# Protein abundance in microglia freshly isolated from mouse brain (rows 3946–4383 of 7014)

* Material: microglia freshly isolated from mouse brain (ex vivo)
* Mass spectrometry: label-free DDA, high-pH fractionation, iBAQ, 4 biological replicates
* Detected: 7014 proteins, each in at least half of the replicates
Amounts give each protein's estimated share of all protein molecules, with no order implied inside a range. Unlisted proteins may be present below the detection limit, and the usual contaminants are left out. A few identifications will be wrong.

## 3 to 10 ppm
gene_name,protein_id,description
Aarsd1,Q3THG9,Alanyl-tRNA editing protein Aarsd1
Aatf,Q9JKX4,Protein AATF
Abcf3,Q8K268,ATP-binding cassette sub-family F member 3
Abcg2,Q7TMS5,Broad substrate specificity ATP-binding cassette transporter ABCG2
Abhd11,Q8K4F5,sn-1-specific diacylglycerol lipase ABHD11
Abhd16a,Q9Z1Q2,Phosphatidylserine lipase ABHD16A
Acot11,Q8VHQ9,Acyl-coenzyme A thioesterase 11
Acsl3,Q9CZW4,Fatty acid CoA ligase Acsl3
Actr6,Q9D864,Actin-related protein 6
Adam17,Q9Z0F8,Disintegrin and metalloproteinase domain-containing protein 17
Adar,Q99MU3,Double-stranded RNA-specific adenosine deaminase
Adgrg1,Q8K209,Adhesion G-protein coupled receptor G1
Agmo,Q8BS35,Alkylglycerol monooxygenase
Agpat5,Q9D1E8,1-acyl-sn-glycerol-3-phosphate acyltransferase epsilon
Akap13,E9Q394,A-kinase anchor protein 13
Akna,Q80VW7,Microtubule organization protein AKNA
Akt2,Q60823,RAC-beta serine/threonine-protein kinase
Alg1,Q921Q3,Chitobiosyldiphosphodolichol beta-mannosyltransferase
Alg8,Q6P8H8,"Dolichyl pyrophosphate Glc1Man9GlcNAc2 alpha-1,3-glucosyltransferase"
Alg9,Q8VDI9,"Alpha-1,2-mannosyltransferase ALG9"
Amfr,Q9R049,E3 ubiquitin-protein ligase AMFR
Ampd3,O08739,AMP deaminase 3
Angel2,Q8K1C0,Protein angel homolog 2
Ankrd46,Q8BTZ5,Ankyrin repeat domain-containing protein 46
Anks1a,P59672,Ankyrin repeat and SAM domain-containing protein 1A
Ano6,Q6P9J9,Anoctamin-6
Ap1s2,Q9DB50,AP-1 complex subunit sigma-2
Ap3m2,Q8R2R9,AP-3 complex subunit mu-2
Appl2,Q8K3G9,DCC-interacting protein 13-beta
Aptx,Q7TQC5,Aprataxin
Arhgap9,Q8QZW8,Rho GTPase activating protein 9
Arhgef40,Q3UPH7,Rho guanine nucleotide exchange factor 40
Arid3a,Q62431,AT-rich interactive domain-containing protein 3A
Armh3,Q6PD19,Armadillo-like helical domain-containing protein 3
Armt1,A6H630,Damage-control phosphatase ARMT1
Atf7ip,Q7TT18,Activating transcription factor 7-interacting protein 1
Atp8a2,P98200,Phospholipid-transporting ATPase IB
B3galt6,Q91Z92,"Beta-1,3-galactosyltransferase 6"
Bag3,Q9JLV1,BAG family molecular chaperone regulator 3
Bag4,Q8CI61,BAG family molecular chaperone regulator 4
Bcl2l1,Q64373,Bcl-2-like protein 1
Bcl9l,Q67FY2,B-cell CLL/lymphoma 9-like protein
Bco2,Q99NF1,"Carotenoid-cleaving dioxygenase, mitochondrial"
Bet1l,O35153,BET1-like protein
Bloc1s1,O55102,Biogenesis of lysosome-related organelles complex 1 subunit 1
Borcs5,Q9D920,BLOC-1-related complex subunit 5
Brd8,Q8R3B7,Bromodomain-containing protein 8
Brk1,Q91VR8,Protein BRICK1
Bsdc1,Q80Y55,BSD domain-containing protein 1
C1qtnf5,Q8K479,Complement C1q tumor necrosis factor-related protein 5
Ca4,Q64444,Carbonic anhydrase 4
Caap1,Q8VDY9,Caspase activity and apoptosis inhibitor 1
Cacul1,Q8R0X2,CDK2-associated and cullin domain-containing protein 1
Card19,Q9D1I2,Caspase recruitment domain-containing protein 19
Casc3,Q8K3W3,Protein CASC3
Cask,O70589,Peripheral plasma membrane protein CASK
Cbx4,O55187,E3 SUMO-protein ligase CBX4
Ccdc71l,E9Q4T4,Coiled-coil domain containing 71 like
Cdc42se2,Q8BGH7,CDC42 small effector protein 2
Cdk5rap2,Q8K389,CDK5 regulatory subunit-associated protein 2
Cend1,Q9JKC6,Cell cycle exit and neuronal differentiation protein 1
Cenpc,P49452,Centromere protein C
Chchd2,Q9D1L0,Coiled-coil-helix-coiled-coil-helix domain-containing protein 2
Chkb,O55229,Choline/ethanolamine kinase
Chm,Q9QXG2,Rab proteins geranylgeranyltransferase component A 1
Chpt1,Q8C025,Cholinephosphotransferase 1
Ciao2b,Q9D187,Cytosolic iron-sulfur assembly component 2B
Clasrp,Q8CFC7,CLK4-associating serine/arginine rich protein
Clpx,Q9JHS4,"ATP-dependent clpX-like chaperone, mitochondrial"
Cmss1,Q9CZT6,Protein CMSS1
Cmtm5,Q9D6G9,CKLF-like MARVEL transmembrane domain-containing protein 5
Cnep1r1,Q3UJ81,Nuclear envelope phosphatase-regulatory subunit 1
Cnn2,Q08093,Calponin-2
Cntrl,A2AL36,Centriolin
Coa6,Q8BGD8,Cytochrome c oxidase assembly factor 6 homolog
Cog1,Q9Z160,Conserved oligomeric Golgi complex subunit 1
Cog2,Q921L5,Conserved oligomeric Golgi complex subunit 2
Cog5,Q8C0L8,Conserved oligomeric Golgi complex subunit 5
Cog7,Q3UM29,Conserved oligomeric Golgi complex subunit 7
Commd6,Q3V4B5,COMM domain-containing protein 6
Cox7a2l,Q61387,"Cytochrome c oxidase subunit 7A2-like, mitochondrial"
Creld1,Q91XD7,Protein disulfide isomerase Creld1
Ctbs,Q8R242,Di-N-acetylchitobiase
Cttn,Q60598,Src substrate cortactin
Ctu2,Q3U308,Cytoplasmic tRNA 2-thiolation protein 2
Cwf19l2,Q8BG79,CWF19-like protein 2
Cyfip2,Q5SQX6,Cytoplasmic FMR1-interacting protein 2
Cystm1,Q8K353,Cysteine-rich and transmembrane domain-containing protein 1
D3Ertd751e,Q8BGN2,UPF0462 protein C4orf33 homolog
Dcaf11,Q91VU6,DDB1- and CUL4-associated factor 11
Dctpp1,Q9QY93,dCTP pyrophosphatase 1
Ddx24,Q9ESV0,ATP-dependent RNA helicase DDX24
Ddx3y,Q62095,ATP-dependent RNA helicase DDX3Y
Ddx51,Q6P9R1,ATP-dependent RNA helicase DDX51
Ddx54,Q8K4L0,ATP-dependent RNA helicase DDX54
Ddx59,Q9DBN9,Probable ATP-dependent RNA helicase DDX59
Dennd6a,Q8BH65,Protein DENND6A
Dffb,O54788,DNA fragmentation factor subunit beta
Dgcr8,Q9EQM6,Microprocessor complex subunit DGCR8
Dgkz,Q80UP3,Diacylglycerol kinase zeta
Dhrs3,O88876,Short-chain dehydrogenase/reductase 3
Dhx35,A2ACQ1,Probable ATP-dependent RNA helicase DHX35
Diablo,Q9JIQ3,Diablo IAP-binding mitochondrial protein
Dlg1,Q811D0,Disks large homolog 1
Dmac2l,Q9CRA7,"ATP synthase subunit s, mitochondrial"
Dnaja3,Q99M87,"DnaJ homolog subfamily A member 3, mitochondrial"
Dnajc25,A2ALW5,DnaJ homolog subfamily C member 25
Dock11,A2AF47,Dedicator of cytokinesis protein 11
Dpp9,Q8BVG4,Dipeptidyl peptidase 9
Dpysl3,Q62188,Dihydropyrimidinase-related protein 3
Dtnbp1,Q91WZ8,Dysbindin
Dym,Q8CHY3,Dymeclin
Dyrk1a,Q61214,Dual specificity tyrosine-phosphorylation-regulated kinase 1A
E2f4,Q8R0K9,Transcription factor E2F4
Edc3,Q8K2D3,Enhancer of mRNA-decapping protein 3
Efl1,Q8C0D5,Elongation factor-like GTPase 1
Ehd2,Q8BH64,EH domain-containing protein 2
Ehmt1,Q5DW34,Histone-lysine N-methyltransferase EHMT1
Ei24,Q61070,Etoposide-induced protein 2.4
Eif2b5,Q8CHW4,Translation initiation factor eIF2B subunit epsilon
Elf4,Q9Z2U4,ETS-related transcription factor Elf-4
Ell,O08856,RNA polymerase II elongation factor ELL
Elovl5,Q8BHI7,Very long chain fatty acid elongase 5
Emsy,Q8BMB0,BRCA2-interacting transcriptional repressor EMSY
Enpp2,Q9R1E6,Autotaxin
Epc1,Q8C9X6,Enhancer of polycomb homolog 1
Eps15l1,Q60902,Epidermal growth factor receptor substrate 15-like 1
Ercc2,O08811,General transcription and DNA repair factor IIH helicase subunit XPD
Ercc3,P49135,General transcription and DNA repair factor IIH helicase/translocase subunit XPB
Ess2,O70279,Splicing factor ESS-2 homolog
Ets1,P27577,Protein C-ets-1
Extl2,Q9ES89,Exostosin-like 2
Extl3,Q9WVL6,Exostosin-like 3
Fah,P35505,Fumarylacetoacetase
Fam177a1,Q8BR63,Protein FAM177A1
Fam98a,Q3TJZ6,Protein FAM98A
Fbxl20,Q9CZV8,F-box/LRR-repeat protein 20
Fbxo28,Q8BIG4,F-box only protein 28
Fbxo3,Q9DC63,F-box only protein 3
Fcgr3,P08508,Low affinity immunoglobulin gamma Fc region receptor III
Fcho2,Q3UQN2,F-BAR domain only protein 2
Fiz1,Q9WTJ4,Flt3-interacting zinc finger protein 1
Flot1,O08917,Flotillin-1
Fndc3b,Q6NWW9,Fibronectin type III domain-containing protein 3B
Foxn3,Q499D0,Forkhead box protein N3
Frmd4b,Q920B0,FERM domain-containing protein 4B
Frmd8,Q3UFK8,FERM domain-containing protein 8
Fsaf1,Q8CIL4,40S small subunit processome assembly factor 1
Fut8,Q9WTS2,"Alpha-(1,6)-fucosyltransferase"
Gabpb2,P81069,GA-binding protein subunit beta-2
Gatad1,Q920S3,GATA zinc finger domain-containing protein 1
Gbp6,A0A0G2JDV3,Guanylate-binding protein 6
Get1,Q8K0D7,Guided entry of tail-anchored proteins factor 1
Get4,Q9D1H7,Golgi to ER traffic protein 4 homolog
Gimap1,P70224,GTPase IMAP family member 1
Gna11,P21278,Guanine nucleotide-binding protein subunit alpha-11
Gnai1,B2RSH2,Guanine nucleotide-binding protein G(i) subunit alpha-1
Gnl1,P36916,Guanine nucleotide-binding protein-like 1
Gnl3l,Q6PGG6,Guanine nucleotide-binding protein-like 3-like protein
Gnpat,P98192,Dihydroxyacetone phosphate acyltransferase
Gopc,Q8BH60,Golgi-associated PDZ and coiled-coil motif-containing protein
Gphn,Q8BUV3,Gephyrin
Gpr37l1,Q99JG2,G-protein coupled receptor 37-like 1
Gpr84,Q8CIM5,G-protein coupled receptor 84
Gstt3,Q99L20,Glutathione S-transferase theta-3
Gtf2h4,O70422,General transcription factor IIH subunit 4
Guk1,Q64520,Guanylate kinase
Gvin1,Q80SU7,Interferon-induced very large GTPase 1
Hars2,Q99KK9,"Histidine--tRNA ligase, mitochondrial"
Haus1,Q8BHX1,HAUS augmin-like complex subunit 1
Hdac5,Q9Z2V6,Histone deacetylase 5
Hepacam,Q640R3,Hepatic and glial cell adhesion molecule
Higd1a,Q9JLR9,"HIG1 domain family member 1A, mitochondrial"
Hint3,Q9CPS6,Adenosine 5'-monophosphoramidase HINT3
Hip1,Q8VD75,Huntingtin-interacting protein 1
Hira,Q61666,Protein HIRA
Hscb,Q8K3A0,Iron-sulfur cluster co-chaperone protein HscB
Hspa4l,P48722,Heat shock 70 kDa protein 4L
Hus1,Q8BQY8,Checkpoint protein HUS1
Hykk,Q5U5V2,Hydroxylysine kinase
Icam1,P13597,Intercellular adhesion molecule 1
Ifit3,Q64345,Interferon-induced protein with tetratricopeptide repeats 3
Ifngr1,P15261,Interferon gamma receptor 1
Ikbkg,O88522,NF-kappa-B essential modulator
Il18,P70380,Interleukin-18
Impact,O55091,Protein IMPACT
Ina,P46660,Alpha-internexin
Inpp5k,Q8C5L6,Inositol polyphosphate 5-phosphatase K
Ints14,Q8R3P6,Integrator complex subunit 14
Ints8,Q80V86,Integrator complex subunit 8
Ipo11,Q8K2V6,Importin-11
Jmjd6,Q9ERI5,Bifunctional arginine demethylase and lysyl-hydroxylase JMJD6
Jund,P15066,Transcription factor JunD
Jup,Q02257,Junction plakoglobin
Kansl1,Q80TG1,KAT8 regulatory NSL complex subunit 1
Kansl3,A2RSY1,KAT8 regulatory NSL complex subunit 3
Kdm1b,Q8CIG3,Lysine-specific histone demethylase 1B
Kdm3a,Q6PCM1,Lysine-specific demethylase 3A
Klc2,O88448,Kinesin light chain 2
Klf12,O35738,Krueppel-like factor 12
Klf16,P58334,Krueppel-like factor 16
Klhl36,Q8R124,Kelch-like protein 36
Kras,P32883,GTPase KRas
Krcc1,Q99JT5,Lysine-rich coiled-coil protein 1
Kri1,Q8VDQ9,Protein KRI1 homolog
Kyat3,Q71RI9,Kynurenine--oxoglutarate transaminase 3
Ldb1,P70662,LIM domain-binding protein 1
Lhpp,Q9D7I5,Phospholysine phosphohistidine inorganic pyrophosphate phosphatase
Lmbrd1,Q8K0B2,Lysosomal cobalamin transport escort protein LMBD1
Lnpep,Q8C129,Leucyl-cystinyl aminopeptidase
Lrch3,Q8BVU0,DISP complex protein LRCH3
Lrrc41,Q8K1C9,Leucine-rich repeat-containing protein 41
Lyz1,P17897,Lysozyme C-1
Mafk,Q61827,Transcription factor MafK
Man2b2,O54782,Epididymis-specific alpha-mannosidase
Mbtd1,Q6P5G3,MBT domain-containing protein 1
Mcl1,P97287,Induced myeloid leukemia cell differentiation protein Mcl-1 homolog
Mcrs1,Q99L90,Microspherule protein 1
Med1,Q925J9,Mediator of RNA polymerase II transcription subunit 1
Med14,A2ABV5,Mediator of RNA polymerase II transcription subunit 14
Med16,Q6PGF3,Mediator of RNA polymerase II transcription subunit 16
Med19,Q8C1S0,Mediator of RNA polymerase II transcription subunit 19
Med23,Q80YQ2,Mediator of RNA polymerase II transcription subunit 23
Med4,Q9CQA5,Mediator of RNA polymerase II transcription subunit 4
Med6,Q921D4,Mediator of RNA polymerase II transcription subunit 6
Mertk,Q60805,Tyrosine-protein kinase Mer
Mical1,Q8VDP3,[F-actin]-monooxygenase MICAL1
Mphosph10,Q810V0,U3 small nucleolar ribonucleoprotein protein MPP10
Mras,O08989,Ras-related protein M-Ras
Mrps12,O35680,Small ribosomal subunit protein uS12m
Mrps28,Q9CY16,Small ribosomal subunit protein bS1m
Mtor,Q9JLN9,Serine/threonine-protein kinase mTOR
Myo1g,Q5SUA5,Unconventional myosin-Ig
Myo5a,Q99104,Unconventional myosin-Va
Myo6,Q64331,Unconventional myosin-VI
Naa35,Q6PHQ8,"N-alpha-acetyltransferase 35, NatC auxiliary subunit"
Naip2,Q9QUK4,Baculoviral IAP repeat-containing protein 1b
Napb,P28663,Beta-soluble NSF attachment protein
Nat9,Q3UG98,Alpha/beta-tubulin-N-acetyltransferase 9
Natd1,Q9DBW3,Protein NATD1
Ncdn,Q9Z0E0,Neurochondrin
Ncoa2,Q61026,Nuclear receptor coactivator 2
Ncor1,Q60974,Nuclear receptor corepressor 1
Ndel1,Q9ERR1,Nuclear distribution protein nudE-like 1
Ndufaf7,Q9CWG8,"Protein arginine methyltransferase NDUFAF7, mitochondrial"
Ndufb8,Q9D6J5,"NADH dehydrogenase [ubiquinone] 1 beta subcomplex subunit 8, mitochondrial"
Nedd1,P33215,Protein NEDD1
Nfatc2ip,O09130,NFATC2-interacting protein
Nfkb2,Q9WTK5,Nuclear factor NF-kappa-B p100 subunit
Nhej1,Q3KNJ2,Non-homologous end-joining factor 1
Nlrx1,Q3TL44,NLR family member X1
Nme7,Q9QXL8,Nucleoside diphosphate kinase homolog 7
Nmnat1,Q9EPA7,Nicotinamide/nicotinic acid mononucleotide adenylyltransferase 1
Nr1h2,Q60644,Oxysterols receptor LXR-beta
Nr2c1,Q505F1,Nuclear receptor subfamily 2 group C member 1
Nsmce1,Q9D720,Non-structural maintenance of chromosomes element 1 homolog
Nsmce2,Q91VT1,E3 SUMO-protein ligase NSE2
Nsmce3,Q9CPR8,Non-structural maintenance of chromosomes element 3 homolog
Nubpl,Q9CWD8,Iron-sulfur cluster transfer protein NUBPL
Nudt4,Q8R2U6,Diphosphoinositol polyphosphate phosphohydrolase 2
Nup42,Q8CIC2,Nucleoporin NUP42
Ociad2,Q9D8W7,OCIA domain-containing protein 2
Ophn1,Q99J31,Oligophrenin-1
Ormdl3,Q9CPZ6,ORM1-like protein 3
Os9,Q8K2C7,Protein OS-9
Otud4,B2RRE7,OTU domain-containing protein 4
Pacsin1,Q61644,Protein kinase C and casein kinase substrate in neurons protein 1
Pagr1a,Q99L02,PAXIP1-associated glutamate-rich protein 1A
Palld,Q9ET54,Palladin
Pank2,Q7M753,"Pantothenate kinase 2, mitochondrial"
Patz1,Q5NBY9,POZ (BTB) and AT hook-containing zinc finger 1
Paxip1,Q6NZQ4,PAX-interacting protein 1
Pcp4l1,Q6W8Q3,Purkinje cell protein 4-like protein 1
Pcyt2,Q922E4,Ethanolamine-phosphate cytidylyltransferase
Pdlim7,Q3TJD7,PDZ and LIM domain protein 7
Pex16,Q91XC9,Peroxisomal membrane protein PEX16
Pex3,Q9QXY9,Peroxisomal biogenesis factor 3
Pfkfb3,A2AUP3,"6-phosphofructo-2-kinase/fructose-2,6-biphosphatase 3"
Pgm2l1,Q8CAA7,"Glucose 1,6-bisphosphate synthase"
Phc3,Q8CHP6,Polyhomeotic-like protein 3
Phf20l1,Q8CCJ9,PHD finger protein 20-like protein 1
Phf21a,Q6ZPK0,PHD finger protein 21A
Phf23,Q8BSN5,PHD finger protein 23
Phkb,Q7TSH2,Phosphorylase b kinase regulatory subunit beta
Phrf1,A6H619,PHD and RING finger domain-containing protein 1
Pik3c3,Q6PF93,Phosphatidylinositol 3-kinase catalytic subunit type 3
Pik3r4,Q8VD65,Phosphoinositide 3-kinase regulatory subunit 4
Pik3r5,Q5SW28,Phosphoinositide 3-kinase regulatory subunit 5
Plaat3,Q8R3U1,Phospholipase A and acyltransferase 3
Plekho1,Q9JIY0,Pleckstrin homology domain-containing family O member 1
Plscr3,Q9JIZ9,Phospholipid scramblase 3
Polr1h,Q791N7,DNA-directed RNA polymerase I subunit RPA12
Polr3b,P59470,DNA-directed RNA polymerase III subunit RPC2
Polr3gl,Q8R0C0,DNA-directed RNA polymerase III subunit RPC7-like
Ppp2r1b,Q7TNP2,Serine/threonine-protein phosphatase 2A 65 kDa regulatory subunit A beta isoform
Prdm2,A2A7B5,PR domain zinc finger protein 2
Prkca,P20444,Protein kinase C alpha type
Prodh,Q9WU79,"Proline dehydrogenase 1, mitochondrial"
Prpf18,Q8BM39,Pre-mRNA-splicing factor 18
Prr14,Q7TPN9,Proline-rich protein 14
Prune1,Q8BIW1,Exopolyphosphatase PRUNE1
Ptgfrn,Q9WV91,Prostaglandin F2 receptor negative regulator
Pwp2,Q8BU03,Periodic tryptophan protein 2 homolog
Pxk,Q8BX57,PX domain-containing protein kinase-like protein
Pygo2,Q3V113,Pygopus 2
Q3TTL0,Q3TTL0,Uncharacterized protein C3orf38 homolog
Q3UE31,Q3UE31,Uncharacterized protein KIAA0930 homolog
Q8R3Y5,Q8R3Y5,Uncharacterized protein C19orf47 homolog
Qpctl,Q8BH73,Glutaminyl-peptide cyclotransferase-like protein
Qtrt1,Q9JMA2,Queuine tRNA-ribosyltransferase catalytic subunit 1
Rab22a,P35285,Ras-related protein Rab-22A
Rabep1,O35551,Rab GTPase-binding effector protein 1
Rabggtb,P53612,Geranylgeranyl transferase type-2 subunit beta
Rasal3,Q8C2K5,RAS protein activator like-3
Rassf5,Q5EBH1,Ras association domain-containing protein 5
Rbck1,Q9WUB0,RanBP-type and C3HC4-type zinc finger-containing protein 1
Rbks,Q8R1Q9,Ribokinase
Rbl2,Q64700,Retinoblastoma-like protein 2
Rbm12b2,Q66JV4,RNA-binding protein 12B-B
Rbm34,Q8C5L7,RNA-binding protein 34
Rbm47,Q91WT8,RNA-binding protein 47
Reep3,Q99KK1,Receptor expression-enhancing protein 3
Rfc1,P35601,Replication factor C subunit 1
Rnf169,E9Q7F2,E3 ubiquitin-protein ligase RNF169
Rnf214,Q8BFU3,RING finger protein 214
Rnf4,Q9QZS2,E3 ubiquitin-protein ligase RNF4
RO60,O08848,RNA-binding protein Ro60
rp9,P97762,Retinitis pigmentosa 9 protein homolog
Rpa3,Q9CQ71,Replication protein A 14 kDa subunit
Rptor,Q8K4Q0,Regulatory-associated protein of mTOR
Rrp1,P56183,Ribosomal RNA processing protein 1 homolog A
Rsl24d1,Q99L28,Probable ribosome biogenesis protein RLP24
Rufy3,Q9D394,Protein RUFY3
Rusf1,Q91W34,RUS family member 1
Samd1,D3YXK1,Sterile alpha motif domain-containing protein 1
Samsn1,P57725,SAM domain-containing protein SAMSN-1
Selenoo,Q9DBC0,"Protein adenylyltransferase SelO, mitochondrial"
Senp8,Q9D2Z4,Sentrin-specific protease 8
Serhl,Q9EPB5,Serine hydrolase-like protein
Sgf29,Q9DA08,SAGA-associated factor 29
Sgsh,Q9EQ08,Heparan N-sulfatase
Shprh,Q7TPQ3,E3 ubiquitin-protein ligase SHPRH
Sin3b,Q62141,Paired amphipathic helix protein Sin3b
Slc25a35,Q5SWT3,Solute carrier family 25 member 35
Slc39a11,Q8BWY7,Zinc transporter ZIP11
Slc44a1,Q6X893,Choline transporter-like protein 1
Slc4a2,P13808,Anion exchange protein 2
Slc7a6os,Q7TPE5,Probable RNA polymerase II nuclear localization protein SLC7A6OS
Smc5,Q8CG46,Structural maintenance of chromosomes protein 5
Smim8,Q9CQQ0,Small integral membrane protein 8
Smpd2,O70572,Sphingomyelin phosphodiesterase 2
Smug1,Q6P5C5,Single-strand selective monofunctional uracil DNA glycosylase
Snip1,Q8BIZ6,Smad nuclear-interacting protein 1
Spryd4,Q91WK1,SPRY domain-containing protein 4
Sra1,Q80VJ2,Steroid receptor RNA activator 1
Srek1ip1,Q4V9W2,Protein SREK1IP1
Stk11ip,Q3TAA7,Serine/threonine-protein kinase 11-interacting protein
Strip1,Q8C079,Striatin-interacting protein 1
Stx16,Q8BVI5,Syntaxin-16
Stx18,Q8VDS8,Syntaxin-18
Sugp1,Q8CH02,SURP and G-patch domain-containing protein 1
Sumf1,Q8R0F3,Formylglycine-generating enzyme
Syn1,O88935,Synapsin-1
Syngr3,Q8R191,Synaptogyrin-3
Synj1,Q8CHC4,Synaptojanin-1
Tada1,Q99LM9,Transcriptional adapter 1
Taf1,Q80UV9,Transcription initiation factor TFIID subunit 1
Taf13,P61216,Transcription initiation factor TFIID subunit 13
Taf2,Q8C176,Transcription initiation factor TFIID subunit 2
Taf3,Q5HZG4,Transcription initiation factor TFIID subunit 3
Taf5l,Q91WQ5,TAF5-like RNA polymerase II p300/CBP-associated factor-associated factor 65 kDa subunit 5L
Taf8,Q9EQH4,Transcription initiation factor TFIID subunit 8
Tbc1d23,Q8K0F1,TBC1 domain family member 23
Tbcel,Q8C5W3,Tubulin-specific chaperone cofactor E-like protein
Tbk1,Q9WUN2,Serine/threonine-protein kinase TBK1
Tceal1,Q921P9,Transcription elongation factor A protein-like 1
Tceal3,Q8R0A5,Transcription elongation factor A protein-like 3
Tceanc2,Q8R2M0,Transcription elongation factor A N-terminal and central domain-containing protein 2
Tcf25,Q8R3L2,Ribosome quality control complex subunit TCF25
Tex2,Q6ZPJ0,Testis-expressed protein 2
Tgoln1/Tgoln2,Q62313,Trans-Golgi network integral membrane protein 1
Timm29,Q8BGX2,Mitochondrial import inner membrane translocase subunit Tim29
Timp2,P25785,Metalloproteinase inhibitor 2
Tle5,P63002,TLE family member 5
Tmem135,Q9CYV5,Transmembrane protein 135
Tmem168,Q91VX9,Transmembrane protein 168
Tmem175,Q9CXY1,Endosomal/lysosomal proton channel TMEM175
Tmem176b,Q9R1Q6,Transmembrane protein 176B
Tmem208,Q9CR96,Transmembrane protein 208
Tmem245,B1AZA5,Transmembrane protein 245
Tmem68,Q9D850,DGAT1/2-independent enzyme synthesizing storage lipids
Tmppe,D3Z286,Transmembrane protein with metallophosphoesterase domain
Tomm40l,Q9CZR3,Mitochondrial import receptor subunit TOM40B
Trappc13,Q3TIR1,Trafficking protein particle complex subunit 13
Trim36,Q80WG7,E3 ubiquitin-protein ligase Trim36
Trpv2,Q9WTR1,Transient receptor potential cation channel subfamily V member 2
Trub1,Q8C0D0,Pseudouridylate synthase TRUB1
Ttc7b,E9Q6P5,Tetratricopeptide repeat protein 7B
Ube4b,Q9ES00,Ubiquitin conjugation factor E4 B
Ubl3,Q9Z2M6,Ubiquitin-like protein 3
Ubp1,Q811S7,Upstream-binding protein 1
Ubr2,Q6WKZ8,E3 ubiquitin-protein ligase UBR2
Ubr4,A2AN08,E3 ubiquitin-protein ligase UBR4
Ubr7,Q8BU04,Putative E3 ubiquitin-protein ligase UBR7
Ugdh,O70475,UDP-glucose 6-dehydrogenase
Usp10,P52479,Ubiquitin carboxyl-terminal hydrolase 10
Usp38,Q8BW70,Ubiquitin carboxyl-terminal hydrolase 38
Utp20,Q5XG71,Small subunit processome component 20 homolog
Utp25,Q8BTT6,U3 small nucleolar RNA-associated protein 25 homolog
Vat1l,Q80TB8,Synaptic vesicle membrane protein VAT-1 homolog-like
Vcpip1,Q8CDG3,Deubiquitinating protein VCPIP1
Vezf1,Q5SXC4,Vascular endothelial zinc finger 1
Vipas39,Q8BGQ1,Spermatogenesis-defective protein 39 homolog
Vps8,Q0P5W1,Vacuolar protein sorting-associated protein 8 homolog
Vsnl1,P62761,Visinin-like protein 1
Wdr4,Q9EP82,tRNA (guanine-N(7)-)-methyltransferase non-catalytic subunit WDR4
Wdr41,Q3UDP0,WD repeat-containing protein 41
Wdr44,Q6NVE8,WD repeat-containing protein 44
Wdr75,Q3U821,WD repeat-containing protein 75
Wdsub1,Q9D0I6,"WD repeat, SAM and U-box domain-containing protein 1"
Wipi2,Q80W47,WD repeat domain phosphoinositide-interacting protein 2
Wrnip1,Q91XU0,ATPase WRNIP1
Xpo4,Q9ESJ0,Exportin-4
Xrn1,P97789,5'-3' exoribonuclease 1
Yipf1,Q91VU1,Protein YIPF1
Ythdf1,P59326,YTH domain-containing family protein 1
Zcchc24,B2RVL6,Zinc finger CCHC domain-containing protein 24
Zfp37,P17141,Zinc finger protein 37
Zfp41,Q02526,Zinc finger protein 41
Zfyve21,Q8VCM3,Zinc finger FYVE domain-containing protein 21
Zgpat,Q8VDM1,Zinc finger CCCH-type with G patch domain-containing protein
Zhx1,P70121,Zinc fingers and homeoboxes protein 1
Znf276,Q8CE64,Zinc finger protein 276
Znf592,Q8BHZ4,Zinc finger protein 592
Znf629,Q6A085,Zinc finger protein 629
Znf687,Q9D2D7,Zinc finger protein 687
Znf768,Q8R0T2,Zinc finger protein 768
Znhit1,Q8R331,Zinc finger HIT domain-containing protein 1